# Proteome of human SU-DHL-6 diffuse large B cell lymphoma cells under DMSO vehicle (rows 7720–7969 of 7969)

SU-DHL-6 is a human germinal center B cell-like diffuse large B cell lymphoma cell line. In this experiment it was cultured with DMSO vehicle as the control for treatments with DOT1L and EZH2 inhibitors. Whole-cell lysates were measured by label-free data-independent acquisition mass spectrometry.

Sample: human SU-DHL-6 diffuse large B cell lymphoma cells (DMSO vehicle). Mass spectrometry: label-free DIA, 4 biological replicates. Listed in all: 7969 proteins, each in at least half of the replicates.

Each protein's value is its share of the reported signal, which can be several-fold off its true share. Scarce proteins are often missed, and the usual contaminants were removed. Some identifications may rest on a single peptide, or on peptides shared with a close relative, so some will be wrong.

7720. Transcription factor SOX-12 (SOX12) — 0.23 ppm
7721. T-complex protein 1 subunit zeta-2 (CCT6B) — 0.23 ppm
7722. Caspase recruitment domain-containing protein 6 (CARD6) — 0.23 ppm
7723. Semaphorin-4A (SEMA4A) — 0.23 ppm
7724. Phospholipase ABHD3 (ABHD3) — 0.23 ppm
7725. Protein fantom (RPGRIP1L) — 0.23 ppm
7726. Endonuclease 8-like 2 (NEIL2) — 0.23 ppm
7727. Ataxin-7-like protein 1 (ATXN7L1) — 0.23 ppm
7728. Stimulator of interferon genes protein (STING1) — 0.23 ppm
7729. Frizzled-3 (FZD3) — 0.23 ppm
7730. Coiled-coil domain-containing protein 102A (CCDC102A) — 0.23 ppm
7731. Ubiquinol-cytochrome c reductase complex assembly factor 4 (UQCC4) — 0.22 ppm
7732. Zinc finger protein 430 (ZNF430/ZNF92) — 0.22 ppm
7733. Vacuolar protein sorting-associated protein 26B (VPS26B) — 0.22 ppm
7734. GTPase RhebL1 (RHEBL1) — 0.22 ppm
7735. Nucleotide sugar transporter SLC35B4 (SLC35B4) — 0.22 ppm
7736. Intraflagellar transport protein 46 homolog (IFT46) — 0.22 ppm
7737. Protein lin-37 homolog (LIN37) — 0.21 ppm
7738. C-Jun-amino-terminal kinase-interacting protein 3 (MAPK8IP3) — 0.21 ppm
7739. B-cell lymphoma/leukemia 11B (BCL11B) — 0.21 ppm
7740. Zinc finger protein 770 (ZNF770) — 0.2 ppm
7741. Peptidyl-glycine alpha-amidating monooxygenase (PAM) — 0.2 ppm
7742. Phosphatidylinositide phosphatase SAC2 (INPP5F) — 0.2 ppm
7743. Histone-lysine N-methyltransferase SETD5 (SETD5) — 0.2 ppm
7744. Alpha-N-acetylglucosaminidase (NAGLU) — 0.2 ppm
7745. Zinc finger and SCAN domain-containing protein 5C (ZSCAN5C) — 0.2 ppm
7746. E3 ubiquitin-protein ligase makorin-3 (MKRN3) — 0.2 ppm
7747. Desmoplakin (DSP) — 0.2 ppm
7748. Vacuolar protein sorting-associated protein 37B (VPS37B) — 0.2 ppm
7749. Zinc finger protein PLAGL2 (PLAGL2) — 0.2 ppm
7750. Small RNA 2'-O-methyltransferase (HENMT1) — 0.2 ppm
7751. Chemokine-like protein TAFA-5 (TAFA5) — 0.2 ppm
7752. Kelch-like protein 14 (KLHL14) — 0.2 ppm
7753. Actin, gamma-enteric smooth muscle (ACTG2/ACTC1) — 0.19 ppm
7754. CST complex subunit STN1 (STN1) — 0.19 ppm
7755. 1-phosphatidylinositol 4,5-bisphosphate phosphodiesterase delta-3 (PLCD3) — 0.19 ppm
7756. Osteoclast-associated immunoglobulin-like receptor (OSCAR) — 0.19 ppm
7757. Guanylate-binding protein 5 (GBP5) — 0.19 ppm
7758. DNA annealing helicase and endonuclease ZRANB3 (ZRANB3) — 0.19 ppm
7759. Apoptosis-resistant E3 ubiquitin protein ligase 1 (AREL1) — 0.19 ppm
7760. Homeobox protein OTX1 (OTX1) — 0.19 ppm
7761. Ataxin-7-like protein 3 (ATXN7L3) — 0.19 ppm
7762. Guanine nucleotide-binding protein G(I)/G(S)/G(O) subunit gamma-7 (GNG7) — 0.19 ppm
7763. Leptin receptor overlapping transcript-like 1 (LEPROTL1) — 0.19 ppm
7764. Fanconi anemia core complex-associated protein 24 (FAAP24) — 0.19 ppm
7765. Major facilitator superfamily domain-containing protein 12 (MFSD12) — 0.18 ppm
7766. LysM and putative peptidoglycan-binding domain-containing protein 1 (LYSMD1) — 0.18 ppm
7767. Transmembrane protein 168 (TMEM168) — 0.18 ppm
7768. L-selectin (SELL) — 0.18 ppm
7769. NEDD4-binding protein 2-like 1 (N4BP2L1) — 0.18 ppm
7770. General transcription factor IIH subunit 2-like protein (GTF2H2C) — 0.18 ppm
7771. Sodium-dependent phosphate transporter 2 (SLC20A2) — 0.18 ppm
7772. Ewing's tumor-associated antigen 1 (ETAA1) — 0.18 ppm
7773. CYFIP-related Rac1 interactor A (CYRIA) — 0.18 ppm
7774. Phosphatidylcholine translocator ABCB4 (ABCB4) — 0.18 ppm
7775. Endosomal/lysosomal proton channel TMEM175 (TMEM175) — 0.17 ppm
7776. Membrane-associated guanylate kinase, WW and PDZ domain-containing protein 3 (MAGI3) — 0.17 ppm
7777. BBSome complex member BBS2 (BBS2) — 0.17 ppm
7778. CDC42 small effector protein 2 (CDC42SE2) — 0.17 ppm
7779. Protein-glucosylgalactosylhydroxylysine glucosidase (PGGHG) — 0.17 ppm
7780. Fructose-bisphosphate aldolase B (ALDOB) — 0.17 ppm
7781. Partner and localizer of BRCA2 (PALB2) — 0.17 ppm
7782. PR domain zinc finger protein 2 (PRDM2) — 0.17 ppm
7783. Beta-secretase 1 (BACE1) — 0.16 ppm
7784. Transcription factor RFX3 (RFX3/RFX2) — 0.16 ppm
7785. Fatty-acid amide hydrolase 1 (FAAH) — 0.16 ppm
7786. Progestin and adipoQ receptor family member 3 (PAQR3) — 0.16 ppm
7787. E3 ubiquitin-protein ligase Mdm2 (MDM2) — 0.16 ppm
7788. Ubl carboxyl-terminal hydrolase 18 (USP18) — 0.16 ppm
7789. UPF0606 protein KIAA1549 (KIAA1549) — 0.16 ppm
7790. Interferon-induced protein 44 (IFI44) — 0.16 ppm
7791. Ribose-phosphate pyrophosphokinase 2 (PRPS2) — 0.16 ppm
7792. Peroxisome proliferator-activated receptor gamma coactivator-related protein 1 (PPRC1) — 0.16 ppm
7793. Zinc finger protein 627 (ZNF627) — 0.16 ppm
7794. Zinc finger protein ZFPM1 (ZFPM1) — 0.16 ppm
7795. Cdc42 effector protein 4 (CDC42EP4) — 0.16 ppm
7796. Glycosylated lysosomal membrane protein (GLMP) — 0.16 ppm
7797. Aldo-keto reductase family 1 member C3 (AKR1C3/AKR1C1) — 0.16 ppm
7798. snRNA-activating protein complex subunit 3 (SNAPC3) — 0.16 ppm
7799. Formylglycine-generating enzyme (SUMF1) — 0.15 ppm
7800. Serine/threonine-protein kinase Nek2 (NEK2) — 0.15 ppm
7801. Transforming growth factor beta activator LRRC33 (NRROS) — 0.15 ppm
7802. Proton-coupled amino acid transporter 1 (SLC36A1) — 0.15 ppm
7803. Trimeric intracellular cation channel type A (TMEM38A) — 0.15 ppm
7804. Protein PRR14L (PRR14L) — 0.15 ppm
7805. NEDD4-binding protein 2-like 2 (N4BP2L2) — 0.15 ppm
7806. Aspartate beta-hydroxylase domain-containing protein 2 (ASPHD2) — 0.15 ppm
7807. Gamma-secretase subunit APH-1A (APH1A) — 0.15 ppm
7808. Angiogenic factor with G patch and FHA domains 1 (AGGF1) — 0.15 ppm
7809. Tyrosine-protein kinase JAK2 (JAK2) — 0.15 ppm
7810. Sodium channel modifier 1 (SCNM1) — 0.15 ppm
7811. Transmembrane prolyl 4-hydroxylase (P4HTM) — 0.15 ppm
7812. N-acetylneuraminate lyase (NPL) — 0.14 ppm
7813. Post-GPI attachment to proteins factor 6 (PGAP6) — 0.14 ppm
7814. Inositol-trisphosphate 3-kinase C (ITPKC) — 0.14 ppm
7815. KICSTOR complex protein kaptin (KPTN) — 0.14 ppm
7816. UV-stimulated scaffold protein A (UVSSA) — 0.14 ppm
7817. Selenoprotein W (SELENOW) — 0.14 ppm
7818. Numb-like protein (NUMBL) — 0.14 ppm
7819. Sesquipedalian-1 (PHETA1) — 0.14 ppm
7820. Motile sperm domain-containing protein 1 (MOSPD1) — 0.14 ppm
7821. Ataxin-7-like protein 2 (ATXN7L2) — 0.13 ppm
7822. Adenosine receptor A2a (ADORA2A) — 0.13 ppm
7823. Store-operated calcium entry-associated regulatory factor (SARAF) — 0.13 ppm
7824. tRNA-specific adenosine deaminase 1 (ADAT1) — 0.13 ppm
7825. CDKN2AIP N-terminal-like protein (CDKN2AIPNL) — 0.13 ppm
7826. Opsin-3 (OPN3) — 0.13 ppm
7827. Rho GTPase-activating protein 42 (ARHGAP42) — 0.13 ppm
7828. Protein phosphatase 1 regulatory subunit 35 (PPP1R35) — 0.13 ppm
7829. Kelch domain-containing protein 2 (KLHDC2) — 0.13 ppm
7830. Zinc finger and BTB domain-containing protein 39 (ZBTB39) — 0.13 ppm
7831. Axin-1 (AXIN1) — 0.13 ppm
7832. Zinc finger protein 395 (ZNF395) — 0.13 ppm
7833. Neuroligin-2 (NLGN2/NLGN1) — 0.13 ppm
7834. MAP/microtubule affinity-regulating kinase 4 (MARK4) — 0.13 ppm
7835. Putative monooxygenase p33MONOX (KIAA1191) — 0.12 ppm
7836. Exostosin-like 3 (EXTL3) — 0.12 ppm
7837. Very-long-chain (3R)-3-hydroxyacyl-CoA dehydratase 1 (HACD1) — 0.12 ppm
7838. Proline and serine-rich protein 3 (PROSER3) — 0.12 ppm
7839. Probable E3 ubiquitin-protein ligase HERC3 (HERC3) — 0.12 ppm
7840. Maestro heat-like repeat-containing protein family member 1 (MROH1) — 0.12 ppm
7841. Transmembrane protein 120A (TMEM120A) — 0.11 ppm
7842. Kynurenine 3-monooxygenase (KMO) — 0.11 ppm
7843. Transcription factor TFIIIB component B'' homolog (BDP1) — 0.11 ppm
7844. Prostaglandin D2 receptor (PTGDR) — 0.11 ppm
7845. NADH-ubiquinone oxidoreductase chain 3 (MT-ND3) — 0.11 ppm
7846. WW domain binding protein VOPP1 (VOPP1) — 0.11 ppm
7847. G-protein-signaling modulator 3 (GPSM3) — 0.11 ppm
7848. AN1-type zinc finger protein 2B (ZFAND2B) — 0.11 ppm
7849. Nuclear receptor coactivator 1 (NCOA1) — 0.11 ppm
7850. CD109 antigen (CD109) — 0.11 ppm
7851. Phosphatidylinositol 4,5-bisphosphate 3-kinase catalytic subunit beta isoform (PIK3CB) — 0.1 ppm
7852. Adhesion G protein-coupled receptor L1 (ADGRL1) — 0.1 ppm
7853. Ornithine decarboxylase (ODC1) — 0.1 ppm
7854. Fibroblast growth factor 13 (FGF13) — 0.1 ppm
7855. Apoptosis-stimulating of p53 protein 1 (PPP1R13B) — 0.1 ppm
7856. Transmembrane protein 50B (TMEM50B) — 0.1 ppm
7857. Zinc finger protein 420 (ZNF420) — 0.1 ppm
7858. 5'-3' DNA helicase ZGRF1 (ZGRF1) — 0.1 ppm
7859. Mimecan (OGN) — 0.099 ppm
7860. Alpha-protein kinase 1 (ALPK1) — 0.099 ppm
7861. Thioredoxin domain-containing protein 11 (TXNDC11) — 0.097 ppm
7862. Oxidative stress-responsive serine-rich protein 1 (OSER1) — 0.096 ppm
7863. Migration and invasion-inhibitory protein (MIIP) — 0.096 ppm
7864. Transcription factor E2F1 (E2F1) — 0.095 ppm
7865. Zinc finger protein 335 (ZNF335) — 0.094 ppm
7866. Leucine-rich repeat and fibronectin type III domain-containing protein 1 (LRFN1) — 0.092 ppm
7867. BTB/POZ domain-containing adapter for CUL3-mediated RhoA degradation protein 1 (KCTD13) — 0.091 ppm
7868. Arrestin domain-containing protein 2 (ARRDC2) — 0.09 ppm
7869. tRNA (cytosine(38)-C(5))-methyltransferase (TRDMT1) — 0.09 ppm
7870. Histone-lysine N-methyltransferase KMT5B (KMT5B) — 0.089 ppm
7871. SLIT-ROBO Rho GTPase-activating protein 3 (SRGAP3) — 0.089 ppm
7872. Zinc finger protein 561 (ZNF561) — 0.088 ppm
7873. Actin-like protein 8 (ACTL8) — 0.087 ppm
7874. UL16-binding protein 2 (ULBP2/RAET1G) — 0.086 ppm
7875. Pantothenate kinase 1 (PANK1) — 0.085 ppm
7876. M-phase inducer phosphatase 2 (CDC25B) — 0.085 ppm
7877. BEN domain-containing protein 5 (BEND5) — 0.085 ppm
7878. F-box only protein 31 (FBXO31) — 0.083 ppm
7879. Ankyrin repeat domain-containing protein 16 (ANKRD16) — 0.083 ppm
7880. Opioid growth factor receptor-like protein 1 (OGFRL1) — 0.08 ppm
7881. E3 ubiquitin-protein ligase RNF19B (RNF19B) — 0.08 ppm
7882. Protein FAM219A (FAM219A) — 0.079 ppm
7883. 1-phosphatidylinositol 4,5-bisphosphate phosphodiesterase beta-2 (PLCB2) — 0.079 ppm
7884. Long-chain fatty acid transport protein 3 (SLC27A3) — 0.078 ppm
7885. Alpha-N-acetyl-neuraminyl-2,3-beta-galactosyl-1,3-N-acetyl-galactosaminide alpha-2,6-sialyltransferase (ST6GALNAC4) — 0.078 ppm
7886. Cyclin-dependent kinase 4 inhibitor D (CDKN2D) — 0.078 ppm
7887. Synaptic plasticity regulator PANTS (C22orf39) — 0.076 ppm
7888. SH3 and PX domain-containing protein 2A (SH3PXD2A) — 0.076 ppm
7889. Serine/threonine-protein kinase MRCK beta (CDC42BPB) — 0.075 ppm
7890. Atlastin-1 (ATL1) — 0.074 ppm
7891. Protein phosphatase 1 regulatory subunit 15B (PPP1R15B) — 0.074 ppm
7892. Zinc finger and SCAN domain-containing protein 26 (ZSCAN26) — 0.073 ppm
7893. Josephin-1 (JOSD1) — 0.073 ppm
7894. CNK3/IPCEF1 fusion protein (CNK3/IPCEF1/IPCEF1) — 0.072 ppm
7895. R3H domain-containing protein 2 (R3HDM2) — 0.072 ppm
7896. Neuronal membrane glycoprotein M6-b (GPM6B) — 0.072 ppm
7897. Protein Aster-B (GRAMD1B) — 0.071 ppm
7898. Zinc finger protein 696 (ZNF696) — 0.07 ppm
7899. A-kinase-interacting protein 1 (AKIP1) — 0.068 ppm
7900. Toll-like receptor 10 (TLR10) — 0.066 ppm
7901. Pleckstrin homology domain-containing family A member 1 (PLEKHA1) — 0.066 ppm
7902. F-box/WD repeat-containing protein 9 (FBXW9) — 0.066 ppm
7903. Multiple epidermal growth factor-like domains protein 8 (MEGF8) — 0.066 ppm
7904. Leptin receptor gene-related protein (LEPROT) — 0.066 ppm
7905. E3 ubiquitin-protein ligase TRIM37 (TRIM37) — 0.065 ppm
7906. Germ cell-less protein-like 1 (GMCL1) — 0.064 ppm
7907. Microtubule-associated serine/threonine-protein kinase 1 (MAST1) — 0.062 ppm
7908. Beta-crystallin B1 (CRYBB1) — 0.061 ppm
7909. General transcription factor 3C polypeptide 6 (GTF3C6) — 0.061 ppm
7910. Histamine H1 receptor (HRH1) — 0.06 ppm
7911. Transmembrane protein 183A (TMEM183A) — 0.059 ppm
7912. Kelch-like protein 20 (KLHL20) — 0.058 ppm
7913. Metallothionein-2 (MT2A/MT1A/MT1G/…) — 0.057 ppm
7914. Major facilitator superfamily domain-containing protein 8 (MFSD8) — 0.057 ppm
7915. Catenin beta-1 (CTNNB1) — 0.057 ppm
7916. E3 ubiquitin-protein ligase RNF19A (RNF19A) — 0.056 ppm
7917. Zinc finger MYM-type protein 6 (ZMYM6) — 0.056 ppm
7918. F-box only protein 6 (FBXO6) — 0.054 ppm
7919. CREB/ATF bZIP transcription factor (CREBZF) — 0.052 ppm
7920. KN motif and ankyrin repeat domain-containing protein 3 (KANK3) — 0.052 ppm
7921. Interferon alpha/beta receptor 2 (IFNAR2) — 0.052 ppm
7922. Pre-B-cell leukemia transcription factor 3 (PBX3) — 0.051 ppm
7923. Protein DPCD (DPCD) — 0.051 ppm
7924. Centriolar and ciliogenesis-associated protein HYLS1 (HYLS1) — 0.05 ppm
7925. Elongin BC and Polycomb repressive complex 2-associated protein (EPOP) — 0.05 ppm
7926. RWD domain-containing protein 3 (RWDD3) — 0.05 ppm
7927. MAP kinase-interacting serine/threonine-protein kinase 2 (MKNK2) — 0.05 ppm
7928. Protoheme IX farnesyltransferase, mitochondrial (COX10) — 0.049 ppm
7929. Putative hydroxypyruvate isomerase (HYI) — 0.048 ppm
7930. Zinc finger protein 16 (ZNF16/ZNF211/ZNF530/…) — 0.048 ppm
7931. Protein phosphatase Slingshot homolog 1 (SSH1) — 0.047 ppm
7932. Microcephalin (MCPH1) — 0.047 ppm
7933. Intraflagellar transport protein 70A (IFT70A/IFT70B) — 0.046 ppm
7934. Uncharacterized protein C6orf47 (C6orf47) — 0.046 ppm
7935. E3 ubiquitin-protein ligase RNF5 (RNF5) — 0.045 ppm
7936. Kinase suppressor of Ras 1 (KSR1) — 0.043 ppm
7937. Rhotekin (RTKN) — 0.043 ppm
7938. Palmitoyltransferase ZDHHC12 (ZDHHC12) — 0.04 ppm
7939. DNA polymerase zeta catalytic subunit (REV3L) — 0.039 ppm
7940. Protein C10 (C12orf57) — 0.039 ppm
7941. Syntaxin-binding protein 4 (STXBP4) — 0.038 ppm
7942. Ubiquitin-conjugating enzyme E2 E3 (UBE2E3) — 0.038 ppm
7943. Carbohydrate sulfotransferase 7 (CHST7) — 0.037 ppm
7944. Threonine aspartase 1 (TASP1) — 0.037 ppm
7945. Transmembrane channel-like protein 6 (TMC6) — 0.037 ppm
7946. Serine/threonine-protein kinase PDIK1L (PDIK1L) — 0.036 ppm
7947. Dicarboxylate carrier SLC25A8 (UCP2) — 0.036 ppm
7948. Proline-rich protein 14 (PRR14) — 0.034 ppm
7949. INO80 complex subunit D (INO80D) — 0.032 ppm
7950. ETS domain-containing protein Elk-1 (ELK1) — 0.032 ppm
7951. G-protein coupled receptor 146 (GPR146) — 0.03 ppm
7952. Kinesin-like protein KIF21B (KIF21B/KIF7/KIF27/…) — 0.027 ppm
7953. Zinc finger MYM-type protein 5 (ZMYM5) — 0.024 ppm
7954. Zinc finger protein 799 (ZNF799/ZNF443) — 0.024 ppm
7955. Ras and Rab interactor-like protein (RINL) — 0.024 ppm
7956. Cell growth regulator with RING finger domain protein 1 (CGRRF1) — 0.023 ppm
7957. Zinc finger and SCAN domain-containing protein 5A (ZSCAN5A/ZSCAN5B) — 0.022 ppm
7958. Kelch-like protein 24 (KLHL24) — 0.021 ppm
7959. Tubby-related protein 4 (TULP4) — 0.019 ppm
7960. Ligand-dependent corepressor (LCOR) — 0.019 ppm
7961. Beta-taxilin (TXLNB) — 0.016 ppm
7962. Zinc finger protein 688 (ZNF688) — 0.013 ppm
7963. Transcription initiation factor TFIID subunit 4B (TAF4B) — 0.013 ppm
7964. E3 ubiquitin-protein ligase makorin-1 (MKRN1/MKRN4P) — 0.012 ppm
7965. B-cell lymphoma 6 protein (BCL6) — 0.011 ppm
7966. Protein orai-2 (ORAI2) — 0.011 ppm
7967. Major facilitator superfamily domain-containing protein 9 (MFSD9) — 0.0057 ppm
7968. Amyloid-beta A4 precursor protein-binding family A member 1 (APBA1/APBA2) — 0.0048 ppm
7969. Melanocyte protein PMEL (PMEL) — 0.0022 ppm